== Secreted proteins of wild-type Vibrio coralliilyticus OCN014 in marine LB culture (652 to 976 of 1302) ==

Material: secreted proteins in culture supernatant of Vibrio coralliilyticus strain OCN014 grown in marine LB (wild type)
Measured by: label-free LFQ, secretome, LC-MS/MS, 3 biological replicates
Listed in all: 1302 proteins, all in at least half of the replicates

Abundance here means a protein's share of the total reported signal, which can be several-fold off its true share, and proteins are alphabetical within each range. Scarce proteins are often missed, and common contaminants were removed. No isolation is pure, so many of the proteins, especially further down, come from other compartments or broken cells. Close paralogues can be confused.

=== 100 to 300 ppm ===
UPI0001B94699; WP_004745887.1 (50S ribosomal protein L5); WP_006957145.1 (ribulose-phosphate 3-epimerase); WP_006957184.1 (DNA-directed RNA polymerase subunit omega); WP_006957390.1 (molecular chaperone HtpG); WP_006957415.1 (chemotaxis protein CheV); WP_006957418.1 (flagellar basal body rod protein FlgC); WP_006957468.1 (DNA polymerase III subunit beta); WP_006957769.1 (two-component system response regulator ArcA); WP_006957918.1 (transcription antitermination factor NusB); WP_006957970.1 (thymidine phosphorylase); WP_006958916.1 (NAD-dependent malic enzyme); WP_006959053.1 (PrkA family serine protein kinase); WP_006959084.1 (DUF1887 family protein); WP_006959262.1 (ROK family protein); WP_006959264.1 (pyruvate kinase); WP_006959290.1 (23S rRNA accumulation protein YceD); WP_006959468.1 (beta-ketoacyl-ACP synthase I); WP_006959575.1 (succinate dehydrogenase iron-sulfur subunit); WP_006959604.1 (DNA endonuclease SmrA); WP_006959610.1 (YaeP family protein); WP_006959829.1 (iron-sulfur cluster assembly protein IscA); WP_006959910.1 (response regulator); WP_006959982.1 (HDOD domain-containing protein); WP_006960936.1 (GNAT family N-acetyltransferase); WP_006961074.1 (hypothetical protein); WP_006961195.1 (ATP-binding protein); WP_006961269.1 (cytochrome b562); WP_006961575.1 (glucosamine-6-phosphate deaminase); WP_006961785.1 (YHS domain-containing (seleno)protein).
WP_006962023.1 (thiopurine S-methyltransferase); WP_006962261.1 (cytochrome-c oxidase, cbb3-type subunit III); WP_006962570.1 (maltoporin LamB); WP_006962741.1 (META domain-containing protein); WP_006962878.1 (ATP-dependent Clp protease ATP-binding subunit ClpA); WP_006962948.1 (YcgL domain-containing protein); WP_006962961.1 (nucleoid-associated protein YejK); WP_006963008.1 (CBS domain-containing protein); WP_006963080.1 (ribonuclease T); WP_006963163.1 (3-deoxy-manno-octulosonate-8-phosphatase KdsC); WP_006963209.1 (50S ribosomal protein L18); WP_006963326.1 (succinate dehydrogenase/fumarate reductase iron-sulfur subunit); WP_006963341.1 (50S ribosomal protein L31); WP_019274562.1 (50S ribosomal protein L3 N(5)-glutamine methyltransferase); WP_019274766.1 (flagellar basal body rod protein FlgF); WP_019275205.1 (rhodanese-related sulfurtransferase); WP_019275558.1 (phosphoribosylformylglycinamidine cyclo-ligase); WP_019275903.1 (anthranilate synthase component 1); WP_019277459.1 (transcriptional regulator BolA); WP_019277638.1 (bifunctional demethylmenaquinone methyltransferase/2-methoxy-6-polyprenyl-1,4-benzoquinol methylase UbiE); WP_019277721.1 (DUF3332 domain-containing protein); WP_019277803.1 (LPS assembly lipoprotein LptE); WP_019277817.1 (DUF3319 domain-containing protein); WP_019277885.1 ((d)CMP kinase); WP_021455149.1 (alpha/beta hydrolase YcfP); WP_021457154.1 (hypothetical protein); WP_029236006.1 (hypothetical protein); WP_029236328.1 (3-oxoacyl-ACP reductase FabG); WP_038161116.1 (aspartate-semialdehyde dehydrogenase); WP_038164436.1 (oligoribonuclease).
WP_038509272.1 (redoxin family protein); WP_038509288.1 (AAA family ATPase); WP_038509345.1 (tRNA (adenosine(37)-N6)-threonylcarbamoyltransferase complex ATPase subunit type 1 TsaE); WP_038509386.1 (DUF2796 domain-containing protein); WP_038509524.1 (YggS family pyridoxal phosphate-dependent enzyme); WP_038509540.1 (erythrose-4-phosphate dehydrogenase); WP_038509559.1 (pyruvate kinase PykF); WP_038509566.1 (PTS mannitol transporter subunit IICBA); WP_038509623.1 (tRNA pseudouridine(13) synthase TruD); WP_038509745.1 (ATP-dependent zinc metalloprotease FtsH); WP_038509781.1 (glutamate synthase subunit beta); WP_038509788.1 (hypothetical protein); WP_038509796.1 (DNA topoisomerase IV subunit A); WP_038509857.1 (phosphoserine phosphatase); WP_038509883.1 (Na(+)-translocating NADH-quinone reductase subunit A); WP_038509887.1 (Na(+)-translocating NADH-quinone reductase subunit C); WP_038509922.1 (riboflavin synthase); WP_038509974.1 (class II glutamine amidotransferase); WP_038510034.1 (NAD-dependent DNA ligase LigA); WP_038510081.1 (OmpA family protein); WP_038510142.1 (outer membrane protein assembly factor BamC); WP_038510642.1 (tRNA 2-thiouridine(34) synthase MnmA); WP_038510721.1 (HI1450 family dsDNA-mimic protein); WP_038510723.1 (leukocidin family pore-forming toxin); WP_038510814.1 (efflux RND transporter permease subunit); WP_038511374.1 (extracellular solute-binding protein); WP_038511385.1 (DUF2987 domain-containing protein); WP_038512145.1 (MBL fold metallo-hydrolase); WP_038512271.1 (cysteine desulfurase-like protein); WP_038512378.1 (hypothetical protein).
WP_038512458.1 (hypothetical protein); WP_038512706.1 (1,4-dihydroxy-2-naphthoyl-CoA synthase); WP_038513078.1 (SecY-interacting protein); WP_038513136.1 (asparagine synthase B); WP_038513177.1 (type I restriction-modification system subunit M); WP_038513210.1 (outer membrane protein assembly factor BamB); WP_038513223.1 (murein transglycosylase A); WP_038513241.1 (YebG family protein); WP_038513330.1 (hypothetical protein); WP_038513387.1 (ATP-dependent chaperone ClpB); WP_038513425.1 (beta-N-acetylhexosaminidase); WP_038513464.1 (NADP(H)-dependent aldo-keto reductase); WP_038513482.1 (threonine synthase); WP_038513498.1 (inorganic triphosphatase); WP_038513593.1 (pitrilysin family protein); WP_038513677.1 (hypothetical protein); WP_038513730.1 (sulfate adenylyltransferase subunit CysN); WP_038513790.1 (succinylglutamate-semialdehyde dehydrogenase); WP_038513902.1 (fumarate reductase (quinol) flavoprotein subunit); WP_038513983.1 (hypothetical protein); WP_038514003.1 (UDP-4-amino-4,6-dideoxy-N-acetyl-beta-L-altrosamine transaminase); WP_038514094.1 (guanylate kinase); WP_038514109.1 (RimK/LysX family protein); WP_038514164.1 (5-(carboxyamino)imidazole ribonucleotide synthase); WP_038514181.1 (sporulation protein); WP_038514227.1 (glycine--tRNA ligase subunit beta); WP_038514402.1 (thiol peroxidase); WP_038514585.1 (aminoacyl-tRNA hydrolase); WP_038514856.1 (NADPH-dependent 7-cyano-7-deazaguanine reductase QueF); WP_038514895.1 (glutamate--cysteine ligase).
WP_040121285.1 (aldo/keto reductase family oxidoreductase); WP_040121367.1 (TRAP transporter substrate-binding protein); WP_040121374.1 (D-2-hydroxyacid dehydrogenase family protein); WP_040121454.1 (phenylalanine 4-monooxygenase); WP_040121471.1 (L-threonine dehydrogenase); WP_040121472.1 (isoprenoid biosynthesis glyoxalase ElbB); WP_040121489.1 (DUF333 domain-containing protein); WP_040121492.1 (chemotaxis protein); WP_040121496.1 (NUDIX hydrolase); WP_040121543.1 (acetyl-CoA C-acyltransferase); WP_040121545.1 (enoyl-CoA hydratase/isomerase family protein); WP_040121581.1 (sulfurtransferase); WP_040121612.1 (NirD/YgiW/YdeI family stress tolerance protein); WP_040121814.1 (catalase/peroxidase HPI); WP_040121824.1 (class II fumarate hydratase); WP_040121867.1 (pullulanase-type alpha-1,6-glucosidase); WP_040122029.1 (helix-turn-helix domain-containing protein); WP_040122160.1 (NUDIX hydrolase); WP_040122250.1 (hypothetical protein); WP_040122270.1 (lamin tail domain-containing protein); WP_040122306.1 (UDP-N-acetylglucosamine 2-epimerase (non-hydrolyzing)); WP_040122350.1 (TetR/AcrR family transcriptional regulator); WP_040122636.1 (protease inhibitor I42 family protein); WP_144397580.1 (hemagglutinin repeat-containing protein); WP_171340850.1 (triacylglycerol lipase); WP_172845461.1 (5/3-nucleotidase SurE); WP_200887213.1 (hypothetical protein).

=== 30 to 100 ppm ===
UPI0005000995; UPI0005126D72; UPI00051278BF; UPI00051279B7; UPI0005127F15; UPI0005127F20; WP_001181007.1 (30S ribosomal protein S10); WP_004747218.1 (rod shape-determining protein); WP_006957303.1 (thiosulfate sulfurtransferase GlpE); WP_006957350.1 (lipoyl synthase); WP_006957447.1 (F0F1 ATP synthase subunit B); WP_006957595.1 (multidrug efflux RND transporter permease subunit); WP_006957707.1 (4-hydroxy-3-methylbut-2-enyl diphosphate reductase); WP_006957807.1 (cell division protein ZapA); WP_006957886.1 (ribonuclease HI).
WP_006957992.1 (cell division protein FtsZ); WP_006958128.1 (thioredoxin fold domain-containing protein); WP_006958179.1 (RNA polymerase sigma factor RpoD); WP_006958301.1 (UTP--glucose-1-phosphate uridylyltransferase GalU); WP_006958339.1 (DUF3299 domain-containing protein); WP_006958760.1 (leukocidin family pore-forming toxin); WP_006958859.1 (YcbK family protein); WP_006959051.1 (YfbU family protein); WP_006959348.1 (ATP-dependent protease ATP-binding subunit ClpX); WP_006959595.1 (N-acetylglucosamine-6-phosphate deacetylase); WP_006959596.1 (ROK family protein); WP_006959630.1 (RnfH family protein); WP_006959667.1 (chemotaxis protein); WP_006959698.1 (ribosome biogenesis GTPase Der); WP_006959748.1 (phosphate regulon transcriptional regulator PhoB).
WP_006960204.1 (SUMF1/EgtB/PvdO family nonheme iron enzyme); WP_006960205.1 (PEGA domain-containing protein); WP_006960656.1 (cytidine/deoxycytidylate deaminase family protein); WP_006960891.1 (DUF302 domain-containing protein); WP_006960996.1 (response regulator transcription factor); WP_006961016.1 (PhnA domain-containing protein); WP_006961245.1 (TetR/AcrR family transcriptional regulator); WP_006961345.1 (transporter substrate-binding domain-containing protein); WP_006962244.1 (secretion protein EspA); WP_006962502.1 (saccharopine dehydrogenase family protein); WP_006962720.1 (UvrY/SirA/GacA family response regulator transcription factor); WP_006962772.1 (bifunctional phosphoribosyl-AMP cyclohydrolase/phosphoribosyl-ATP diphosphatase HisIE); WP_006962839.1 (quinolinate synthase NadA); WP_006963011.1 (molybdopterin synthase catalytic subunit MoaE); WP_006963075.1 (endonuclease III).
WP_006963084.1 (glycine cleavage system protein R); WP_006963085.1 (thioredoxin-dependent thiol peroxidase); WP_006963166.1 (lipopolysaccharide transport periplasmic protein LptA); WP_006963208.1 (30S ribosomal protein S5); WP_006963259.1 (arginine repressor); WP_006963298.1 (PadR family transcriptional regulator); WP_019274159.1 (flavodoxin-dependent (E)-4-hydroxy-3-methylbut-2-enyl-diphosphate synthase); WP_019274409.1 (sigma-E factor regulatory protein RseB); WP_019274563.1 (chorismate synthase); WP_019276064.1 (MurR/RpiR family transcriptional regulator); WP_019276217.1 (electron transfer flavoprotein subunit beta/FixA family protein); WP_019276471.1 (MetQ/NlpA family lipoprotein); WP_019277250.1 (membrane-bound lytic murein transglycosylase MltC); WP_019277892.1 (HTH-type transcriptional regulator CysB); WP_021454981.1 (trimethylamine-N-oxide reductase TorA).
WP_021456328.1 (S1-like domain-containing RNA-binding protein); WP_021456349.1 (putative 4-hydroxy-4-methyl-2-oxoglutarate aldolase); WP_021456350.1 (bifunctional aspartate kinase/homoserine dehydrogenase I); WP_021457055.1 (flagellar assembly peptidoglycan hydrolase FlgJ); WP_021457062.1 (DNA/RNA nuclease SfsA); WP_021458280.1 (signal recognition particle protein); WP_038158914.1 (16S rRNA pseudouridine(516) synthase RsuA); WP_038159275.1 (NAD-dependent protein deacylase); WP_038509257.1 (acetylornithine deacetylase); WP_038509347.1 (LysM peptidoglycan-binding domain-containing protein); WP_038509373.1 (bacterioferritin); WP_038509414.1 (ribosome-associated protein); WP_038509573.1 (octaprenyl diphosphate synthase); WP_038509591.1 (LPS assembly protein LptD); WP_038509630.1 (murein hydrolase activator NlpD).
WP_038509701.1 (N,N-diacetylchitobiose phosphorylase); WP_038509738.1 (serine-type D-Ala-D-Ala carboxypeptidase); WP_038509774.1 (DUF1499 domain-containing protein); WP_038509783.1 (glutamate synthase large subunit); WP_038509860.1 (PilZ domain-containing protein); WP_038509864.1 (DJ-1/PfpI family protein); WP_038509898.1 (Ig-like domain-containing protein); WP_038509916.1 (glutamate-5-semialdehyde dehydrogenase); WP_038509997.1 (serine hydrolase); WP_038510017.1 (rRNA maturation RNase YbeY); WP_038510020.1 (PhoH family protein); WP_038510036.1 (VvgS protein); WP_038510058.1 (transcriptional regulator); WP_038510351.1 (Hpt domain-containing protein); WP_038510362.1 (septum site-determining protein MinC).
WP_038510423.1 (3-phosphoshikimate 1-carboxyvinyltransferase); WP_038510656.1 (1-(5-phosphoribosyl)-5-[(5-phosphoribosylamino)methylideneamino]imidazole-4-carboxamide isomerase); WP_038510730.1 (alkene reductase); WP_038510775.1 (NIPSNAP family protein); WP_038510800.1 (CoA-acylating methylmalonate-semialdehyde dehydrogenase); WP_038511353.1 (4Fe-4S binding protein); WP_038511661.1 (methylisocitrate lyase); WP_038511665.1 (hypothetical protein); WP_038511691.1 (ABC transporter substrate-binding protein); WP_038511750.1 (DUF1415 domain-containing protein); WP_038511756.1 (nucleoside triphosphate pyrophosphohydrolase family protein); WP_038511977.1 (M20/M25/M40 family metallo-hydrolase); WP_038512016.1 (NAD(P)H-dependent oxidoreductase); WP_038512173.1 (ribosomal protein S5-alanine N-acetyltransferase); WP_038512369.1 (hsp70 family protein).
WP_038512372.1 (alanine-phosphoribitol ligase); WP_038512638.1 (DUF1343 domain-containing protein); WP_038512684.1 (class A beta-lactamase); WP_038512760.1 (YchF/TatD family DNA exonuclease); WP_038512798.1 (long-chain-fatty-acid--CoA ligase FadD); WP_038512806.1 (Slp family lipoprotein); WP_038512823.1 (formyltetrahydrofolate deformylase); WP_038512955.1 (chemotaxis protein CheA); WP_038512974.1 (HIT family protein); WP_038512987.1 (bifunctional tetrahydrofolate synthase/dihydrofolate synthase); WP_038513072.1 (succinyl-diaminopimelate desuccinylase); WP_038513088.1 (nucleotide 5-monophosphate nucleosidase PpnN); WP_038513094.1 (23S rRNA (cytidine(2498)-2-O)-methyltransferase RlmM); WP_038513217.1 (cytoskeleton protein RodZ); WP_038513229.1 (exodeoxyribonuclease V subunit beta).
WP_038513243.1 (copper homeostasis protein CutC); WP_038513273.1 (substrate-binding domain-containing protein); WP_038513292.1 (fructose-specific PTS transporter subunit EIIC); WP_038513376.1 (Fe-S protein assembly chaperone HscA); WP_038513378.1 (co-chaperone HscB); WP_038513382.1 (IscS subfamily cysteine desulfurase); WP_038513413.1 (energy-dependent translational throttle protein EttA); WP_038513473.1 (5-methylthioadenosine/S-adenosylhomocysteine nucleosidase); WP_038513528.1 (translation elongation factor 4); WP_038513578.1 (3-isopropylmalate dehydratase large subunit); WP_038513603.1 (sodium-extruding oxaloacetate decarboxylase subunit alpha); WP_038513666.1 (methionine synthase); WP_038513891.1 (YjbF family lipoprotein); WP_038513924.1 (malate dehydrogenase); WP_038513931.1 (bifunctional aspartate kinase/homoserine dehydrogenase II).
WP_038513950.1 (phosphomannomutase); WP_038514250.1 (tRNA uridine-5-carboxymethylaminomethyl(34) synthesis enzyme MnmG); WP_038514252.1 (16S rRNA (guanine(527)-N(7))-methyltransferase RsmG); WP_038514280.1 (multicopper oxidase family protein); WP_038514432.1 (4-hydroxy-3-polyprenylbenzoate decarboxylase); WP_038514472.1 (membrane protein); WP_038514519.1 (transcriptional repressor LexA); WP_038514525.1 (tRNA (uridine(54)-C5)-methyltransferase TrmA); WP_038514544.1 (alanine racemase); WP_038514565.1 (flavodoxin FldB); WP_038514599.1 (UPF0149 family protein); WP_038514930.1 (TatD family hydrolase); WP_040121427.1 (MoxR family ATPase); WP_040121446.1 (peptidase T); WP_040121541.1 (methylcrotonoyl-CoA carboxylase).
WP_040121585.1 (GTP cyclohydrolase I FolE); WP_040121592.1 (ABC transporter substrate-binding protein); WP_040121620.1 (Re/Si-specific NAD(P)(+) transhydrogenase subunit alpha); WP_040121626.1 (TonB-dependent hemoglobin/transferrin/lactoferrin family receptor); WP_040121655.1 (multifunctional acyl-CoA thioesterase I/protease I/lysophospholipase L1); WP_040121685.1 (immune inhibitor A); WP_040121703.1 (type VI secretion system ATPase TssH); WP_040121773.1 (cystatin domain-containing protein); WP_040121800.1 (glycoside hydrolase family 65 protein); WP_040121902.1 (Gfo/Idh/MocA family oxidoreductase); WP_040121938.1 (M3 family metallopeptidase); WP_040121994.1 (oxygen-insensitive NADPH nitroreductase); WP_040122005.1 (TonB-dependent receptor); WP_040122031.1 (GyrI-like domain-containing protein); WP_040122070.1 (VOC family protein).
WP_040122088.1 (amidohydrolase); WP_040122253.1 (S8 family serine peptidase); WP_040122264.1 (hypothetical protein); WP_040122278.1 (glycerophosphodiester phosphodiesterase family protein); WP_040122304.1 (DUF3103 domain-containing protein); WP_040122495.1 (ABC transporter substrate-binding protein); WP_040122565.1 (hypothetical protein); WP_040122631.1 (response regulator); WP_040122635.1 (RICIN domain-containing protein); WP_052131705.1 (lysozyme inhibitor LprI family protein); WP_144397584.1 (patatin-like phospholipase family protein); WP_200887215.1 (hypothetical protein); WP_235284531.1 (DUF4344 domain-containing metallopeptidase).